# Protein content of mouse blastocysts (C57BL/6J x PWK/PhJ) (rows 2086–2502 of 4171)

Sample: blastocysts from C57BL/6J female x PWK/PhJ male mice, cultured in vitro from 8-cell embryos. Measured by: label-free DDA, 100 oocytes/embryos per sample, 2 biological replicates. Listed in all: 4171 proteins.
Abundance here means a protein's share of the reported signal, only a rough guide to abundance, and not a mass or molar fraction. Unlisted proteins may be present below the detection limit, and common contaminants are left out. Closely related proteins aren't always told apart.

| symbol | share (ppm) | detected in |
| --- | --- | --- |
| Txlna | 38 | 2/2 |
| Lgmn | 38 | 2/2 |
| Ndufa13 | 38 | 2/2 |
| Sacm1l | 38 | 2/2 |
| Sema4b | 38 | 2/2 |
| Mtf2 | 38 | 2/2 |
| Cnot3 | 38 | 2/2 |
| Nup85 | 38 | 2/2 |
| Ndufb11 | 38 | 2/2 |
| Osbp | 38 | 2/2 |
| Gtf2b | 38 | 2/2 |
| Rbm15 | 38 | 2/2 |
| Stx5 | 38 | 2/2 |
| Pard6b | 38 | 2/2 |
| L2hgdh | 37 | 2/2 |
| Zwint | 37 | 2/2 |
| Spp1 | 37 | 2/2 |
| Cnot2 | 37 | 2/2 |
| Mrps9 | 37 | 2/2 |
| Mpp7 | 37 | 2/2 |
| Iah1 | 37 | 2/2 |
| Nsa2 | 37 | 2/2 |
| Cstf1 | 37 | 2/2 |
| Ppie | 37 | 2/2 |
| Pold2 | 37 | 2/2 |
| Spag7 | 37 | 2/2 |
| Acad10 | 37 | 2/2 |
| Eif2b1 | 37 | 2/2 |
| Larp7 | 37 | 2/2 |
| Fkbp15 | 37 | 2/2 |
| Ptbp2 | 37 | 2/2 |
| Acss1 | 37 | 2/2 |
| Phpt1 | 37 | 2/2 |
| Serpine2 | 37 | 2/2 |
| Naa25 | 37 | 2/2 |
| Thoc1 | 36 | 2/2 |
| Prkab1 | 36 | 2/2 |
| Lancl2 | 36 | 2/2 |
| Polr1f | 36 | 2/2 |
| Ndrg3 | 36 | 2/2 |
| Nynrin | 36 | 1/2 |
| Acot13 | 36 | 2/2 |
| Sh3bp1 | 36 | 2/2 |
| Naa35 | 36 | 2/2 |
| Xpot | 36 | 2/2 |
| Fbp1 | 36 | 2/2 |
| Cpox | 36 | 2/2 |
| Ndufa5 | 36 | 2/2 |
| Atp6ap2 | 36 | 2/2 |
| Pou5f1 | 36 | 2/2 |
| Pdcl3 | 36 | 2/2 |
| Washc2 | 36 | 2/2 |
| Neu1 | 36 | 2/2 |
| Stx7 | 36 | 2/2 |
| Dppa2 | 36 | 2/2 |
| Plpbp | 36 | 2/2 |
| Trmt5 | 36 | 2/2 |
| Rexo4 | 36 | 2/2 |
| Zfyve26 | 36 | 2/2 |
| Ykt6 | 36 | 2/2 |
| Nceh1 | 36 | 2/2 |
| Abhd11 | 35 | 2/2 |
| Cpsf1 | 35 | 2/2 |
| Rybp | 35 | 2/2 |
| Vta1 | 35 | 2/2 |
| Nrbp1 | 35 | 2/2 |
| Rbm19 | 35 | 2/2 |
| Srsf9 | 35 | 2/2 |
| H1-3 | 35 | 1/2 |
| Pip4p2 | 35 | 2/2 |
| Nup37 | 35 | 2/2 |
| Nudt21 | 35 | 2/2 |
| Ndufb5 | 35 | 2/2 |
| Tsnax | 35 | 2/2 |
| Tbcc | 35 | 2/2 |
| Smarce1 | 35 | 2/2 |
| Chmp5 | 35 | 2/2 |
| Rab21 | 35 | 2/2 |
| Mrpl39 | 35 | 2/2 |
| Zc3h14 | 35 | 2/2 |
| Ndufa4 | 35 | 2/2 |
| Lancl1 | 35 | 2/2 |
| Cwc27 | 35 | 2/2 |
| Epn3 | 35 | 2/2 |
| Imp3 | 35 | 2/2 |
| Ndufa2 | 35 | 2/2 |
| Dcaf1 | 35 | 2/2 |
| Prc1 | 35 | 2/2 |
| Eif4ebp1 | 35 | 2/2 |
| Rnf20 | 34 | 2/2 |
| Poldip2 | 34 | 2/2 |
| Sec61g | 34 | 2/2 |
| Dppa4 | 34 | 2/2 |
| Dek | 34 | 2/2 |
| Ranbp9 | 34 | 2/2 |
| Dynlt1 | 34 | 2/2 |
| Stam | 34 | 2/2 |
| Ppp1r8 | 34 | 2/2 |
| Gorasp2 | 34 | 2/2 |
| Fam98a | 34 | 2/2 |
| Polr2i | 34 | 2/2 |
| Zpr1 | 34 | 2/2 |
| Zc3h15 | 34 | 2/2 |
| Rbpj | 34 | 2/2 |
| Gnai3 | 34 | 2/2 |
| Pola1 | 34 | 2/2 |
| Dohh | 34 | 2/2 |
| Ebp | 34 | 2/2 |
| Rab10 | 34 | 2/2 |
| Napg | 34 | 2/2 |
| Rraga/Rragb | 33 | 2/2 |
| Dpf2 | 33 | 2/2 |
| Cops7b | 33 | 2/2 |
| Mff | 33 | 2/2 |
| Rnf213 | 33 | 2/2 |
| Mlec | 33 | 2/2 |
| Exosc3 | 33 | 1/2 |
| Blvrb | 33 | 2/2 |
| Edf1 | 33 | 2/2 |
| Prrc2a | 33 | 2/2 |
| Znf207 | 33 | 2/2 |
| Pdk3 | 33 | 1/2 |
| Nudcd1 | 33 | 2/2 |
| Nelfcd | 33 | 2/2 |
| Get4 | 33 | 2/2 |
| Ahctf1 | 33 | 2/2 |
| Ncbp2 | 33 | 2/2 |
| Mcat | 33 | 2/2 |
| Tomm6 | 33 | 2/2 |
| Nampt | 33 | 2/2 |
| Ppp1r14b | 33 | 2/2 |
| Trim25 | 33 | 2/2 |
| Q9D937 | 33 | 2/2 |
| Lsm14a | 33 | 2/2 |
| Klc4 | 33 | 2/2 |
| Senp3 | 33 | 2/2 |
| Ncoa3 | 33 | 2/2 |
| Ctnnbl1 | 32 | 2/2 |
| Sri | 32 | 2/2 |
| Kif20a | 32 | 2/2 |
| Sun1 | 32 | 2/2 |
| Dtd2 | 32 | 2/2 |
| Atp6v0c | 32 | 1/2 |
| Dnaaf5 | 32 | 2/2 |
| Gpcpd1 | 32 | 2/2 |
| Mrpl22 | 32 | 1/2 |
| Sorbs1 | 32 | 2/2 |
| Dcun1d1 | 32 | 2/2 |
| Rbm12 | 32 | 2/2 |
| Aldh5a1 | 32 | 2/2 |
| Twf2 | 32 | 2/2 |
| Tnks1bp1 | 32 | 2/2 |
| Fam177a1 | 32 | 2/2 |
| Scamp2 | 32 | 2/2 |
| Uap1 | 32 | 2/2 |
| Sap18 | 32 | 2/2 |
| Emg1 | 32 | 2/2 |
| Nop9 | 32 | 2/2 |
| Acyp1 | 32 | 2/2 |
| Pfkl | 32 | 2/2 |
| Dnph1 | 31 | 2/2 |
| Ap1s1 | 31 | 2/2 |
| Ncstn | 31 | 2/2 |
| Ski | 31 | 2/2 |
| Skt | 31 | 2/2 |
| Mfap1b/Mfap1a | 31 | 2/2 |
| Lmnb2 | 31 | 2/2 |
| Ube2g1 | 31 | 2/2 |
| Cdk5 | 31 | 2/2 |
| Mrfap1 | 31 | 2/2 |
| Ctsz | 31 | 2/2 |
| Dus3l | 31 | 2/2 |
| Rabggta | 31 | 2/2 |
| Steap3 | 31 | 2/2 |
| Pak4 | 31 | 2/2 |
| Mrpl19 | 31 | 2/2 |
| Rmdn1 | 31 | 2/2 |
| Atp5if1 | 31 | 2/2 |
| Eefsec | 31 | 2/2 |
| Ndufb4 | 31 | 2/2 |
| Pold3 | 31 | 1/2 |
| Fbxw15 | 31 | 2/2 |
| Scyl2 | 31 | 2/2 |
| Smarcd2 | 31 | 2/2 |
| Denr | 31 | 2/2 |
| Hells | 31 | 2/2 |
| Rab8a | 31 | 2/2 |
| Trappc3 | 31 | 2/2 |
| Mrpl41 | 31 | 2/2 |
| Cuta | 30 | 2/2 |
| Adnp | 30 | 2/2 |
| Cth | 30 | 2/2 |
| Sltm | 30 | 2/2 |
| Prodh | 30 | 2/2 |
| Srp9 | 30 | 2/2 |
| Rap2b | 30 | 2/2 |
| Kif11 | 30 | 2/2 |
| Gls | 30 | 2/2 |
| Cebpz | 30 | 2/2 |
| Crkl | 30 | 2/2 |
| Rida | 30 | 2/2 |
| Nectin2 | 30 | 1/2 |
| Gstp2 | 30 | 2/2 |
| Atxn2 | 30 | 2/2 |
| Dnajc21 | 30 | 2/2 |
| Txndc9 | 30 | 2/2 |
| Mcts1 | 30 | 2/2 |
| Golga5 | 30 | 2/2 |
| Arfgef2 | 30 | 2/2 |
| Thumpd3 | 30 | 2/2 |
| Setd3 | 30 | 2/2 |
| Mmut | 30 | 2/2 |
| Rab18 | 30 | 2/2 |
| Pml | 30 | 2/2 |
| Terf1 | 30 | 1/2 |
| Ccdc47 | 30 | 2/2 |
| Osgep | 29 | 2/2 |
| Qrich1 | 29 | 2/2 |
| Nup88 | 29 | 2/2 |
| Mark2 | 29 | 2/2 |
| Strn3 | 29 | 2/2 |
| Slc1a1 | 29 | 2/2 |
| Rbm34 | 29 | 2/2 |
| Cryz | 29 | 2/2 |
| Ptrh2 | 29 | 2/2 |
| Pi4k2a | 29 | 2/2 |
| Zc3h4 | 29 | 2/2 |
| Necap2 | 29 | 1/2 |
| Ap1m1 | 29 | 2/2 |
| Flad1 | 29 | 2/2 |
| Ptpn2 | 29 | 2/2 |
| Mrpl1 | 29 | 2/2 |
| Ckap4 | 29 | 2/2 |
| Pex19 | 29 | 2/2 |
| Ppt2 | 29 | 2/2 |
| Kdm2b | 29 | 2/2 |
| Gtse1 | 29 | 2/2 |
| Gapvd1 | 29 | 2/2 |
| Ipo11 | 29 | 2/2 |
| Ddx49 | 29 | 2/2 |
| Cd2bp2 | 29 | 2/2 |
| Exosc6 | 29 | 2/2 |
| Srp19 | 29 | 2/2 |
| Tmem43 | 29 | 2/2 |
| Gmppb | 29 | 2/2 |
| Nedd4 | 29 | 2/2 |
| Llph | 29 | 1/2 |
| Mcl1 | 29 | 2/2 |
| Patj | 29 | 2/2 |
| Wdtc1 | 28 | 2/2 |
| Mnat1 | 28 | 2/2 |
| Ccdc43 | 28 | 2/2 |
| Urod | 28 | 2/2 |
| Gprc5a | 28 | 1/2 |
| Dcps | 28 | 2/2 |
| Gid8 | 28 | 2/2 |
| Naga | 28 | 2/2 |
| Atl2 | 28 | 2/2 |
| Ptgr2 | 28 | 2/2 |
| Hsd17b12 | 28 | 2/2 |
| Rap1a | 28 | 2/2 |
| Nhsl3 | 28 | 2/2 |
| Utf1 | 28 | 2/2 |
| Pbk | 28 | 2/2 |
| Pqbp1 | 28 | 2/2 |
| Gpa33 | 28 | 1/2 |
| Wdr48 | 28 | 2/2 |
| Emc7 | 28 | 2/2 |
| Polr1b | 28 | 2/2 |
| Tubg1/Tubg2 | 28 | 2/2 |
| Mrps31 | 28 | 2/2 |
| Cldn7 | 28 | 2/2 |
| Ptpn23 | 28 | 2/2 |
| Sec23ip | 28 | 2/2 |
| Pole4 | 28 | 2/2 |
| Smarcd1 | 28 | 2/2 |
| Tfrc | 28 | 2/2 |
| Rnaset2b/Rnaset2a | 28 | 2/2 |
| Eps8l2 | 28 | 2/2 |
| Ubr5 | 28 | 2/2 |
| Wnk1 | 27 | 2/2 |
| Ptges | 27 | 2/2 |
| Gng2 | 27 | 2/2 |
| Adprs | 27 | 2/2 |
| Mrpl49 | 27 | 2/2 |
| Znf622 | 27 | 2/2 |
| Plekha7 | 27 | 2/2 |
| Ccar2 | 27 | 2/2 |
| Apip | 27 | 2/2 |
| Phax | 27 | 2/2 |
| Gtf2e2 | 27 | 2/2 |
| Tpx2 | 27 | 2/2 |
| Tprn | 27 | 2/2 |
| Ubl4a | 27 | 1/2 |
| Abcd3 | 27 | 2/2 |
| Tmed2 | 27 | 2/2 |
| Cirbp | 27 | 2/2 |
| Hebp1 | 27 | 2/2 |
| Tfap2c | 27 | 2/2 |
| Ndufb3 | 27 | 2/2 |
| Pno1 | 27 | 2/2 |
| Pck2 | 27 | 2/2 |
| Nif3l1 | 27 | 2/2 |
| Camk1 | 27 | 2/2 |
| Mrps7 | 27 | 2/2 |
| Dlg3 | 27 | 2/2 |
| Ahcyl2 | 27 | 2/2 |
| Hm13 | 27 | 2/2 |
| Supt4h1a/Supt4h1b | 27 | 2/2 |
| Abi1 | 26 | 2/2 |
| Surf6 | 26 | 2/2 |
| Spint1 | 26 | 2/2 |
| Cnot11 | 26 | 2/2 |
| Trmt1l | 26 | 2/2 |
| Mtpap | 26 | 2/2 |
| Ptms | 26 | 1/2 |
| Ndufs7 | 26 | 2/2 |
| Fis1 | 26 | 2/2 |
| Ndufb1 | 26 | 2/2 |
| Epb41 | 26 | 2/2 |
| Rwdd1 | 26 | 2/2 |
| Pus1 | 26 | 2/2 |
| Ubl7 | 26 | 2/2 |
| Dnajc5 | 26 | 2/2 |
| Pik3r1 | 26 | 2/2 |
| Smap | 26 | 2/2 |
| Mob1a/Mob1b | 26 | 2/2 |
| Thnsl1 | 26 | 2/2 |
| Tmx2 | 26 | 2/2 |
| Dennd10 | 26 | 2/2 |
| Cggbp1 | 26 | 1/2 |
| Gjb3 | 26 | 2/2 |
| Pdxdc1 | 26 | 2/2 |
| Sdf2 | 26 | 2/2 |
| Tor1aip2 | 26 | 2/2 |
| Wdr26 | 26 | 2/2 |
| Ndufs4 | 26 | 1/2 |
| Pcnp | 26 | 1/2 |
| Mad1l1 | 26 | 2/2 |
| Gng12 | 26 | 2/2 |
| Fdxr | 26 | 2/2 |
| Mpc2 | 26 | 2/2 |
| Ncln | 26 | 2/2 |
| Nudcd3 | 26 | 2/2 |
| Sh3glb1 | 26 | 2/2 |
| Nol10 | 26 | 2/2 |
| Morf4l1 | 26 | 2/2 |
| Q5EBG8 | 25 | 2/2 |
| Ccdc22 | 25 | 2/2 |
| Aarsd1 | 25 | 2/2 |
| Yars2 | 25 | 2/2 |
| Mrpl11 | 25 | 2/2 |
| Garem1 | 25 | 2/2 |
| Vmp1 | 25 | 2/2 |
| Pef1 | 25 | 2/2 |
| Timm23 | 25 | 2/2 |
| Mrrf | 25 | 2/2 |
| Dlgap5 | 25 | 2/2 |
| Sugp1 | 25 | 2/2 |
| Taf7 | 25 | 2/2 |
| Commd3 | 25 | 2/2 |
| Sel1l | 25 | 2/2 |
| Mlf2 | 25 | 2/2 |
| Tecr | 25 | 2/2 |
| Armc8 | 25 | 2/2 |
| Actr1b | 25 | 2/2 |
| Sh3d21 | 25 | 2/2 |
| Rnf181 | 25 | 2/2 |
| Rad50 | 25 | 2/2 |
| Crot | 25 | 2/2 |
| Ldlrap1 | 25 | 2/2 |
| Rab11fip5 | 25 | 1/2 |
| Sars2 | 25 | 2/2 |
| Tnpo2 | 25 | 2/2 |
| Bub1b | 25 | 2/2 |
| Flvcr2 | 25 | 2/2 |
| Isy1 | 25 | 2/2 |
| Coq9 | 25 | 2/2 |
| Ubxn7 | 25 | 2/2 |
| Sar1a | 25 | 2/2 |
| Nit1 | 25 | 2/2 |
| Mrps26 | 25 | 2/2 |
| Fbxo6 | 25 | 2/2 |
| Grsf1 | 25 | 2/2 |
| Itsn2 | 24 | 2/2 |
| Hdgfl2 | 24 | 2/2 |
| Aurka | 24 | 2/2 |
| Emc2 | 24 | 2/2 |
| Esf1 | 24 | 2/2 |
| Dpm1 | 24 | 2/2 |
| Kri1 | 24 | 2/2 |
| Wbp2 | 24 | 2/2 |
| Ube2v1 | 24 | 1/2 |
| Nagk | 24 | 2/2 |
| Ifi30 | 24 | 2/2 |
| Cox7c | 24 | 1/2 |
| Rbm42 | 24 | 2/2 |
| Slc37a2 | 24 | 2/2 |
| Ube2a | 24 | 2/2 |
| Ube2s | 24 | 2/2 |
| Fam136a | 24 | 2/2 |
| Tfb1m | 24 | 2/2 |
| Pafah1b2 | 24 | 2/2 |
| Sgpl1 | 24 | 2/2 |
| Nck2 | 24 | 2/2 |
| Pcyt1a | 24 | 2/2 |
| Fxyd6 | 24 | 2/2 |
| Add1 | 24 | 2/2 |
| Mavs | 24 | 2/2 |
| Myo6 | 24 | 2/2 |
| Smyd5 | 24 | 2/2 |
| Vps53 | 24 | 2/2 |
| Enpp1 | 24 | 2/2 |
| Mrpl40 | 24 | 2/2 |
| Pum1 | 24 | 2/2 |
| Impa1 | 23 | 2/2 |
| Gata6 | 23 | 2/2 |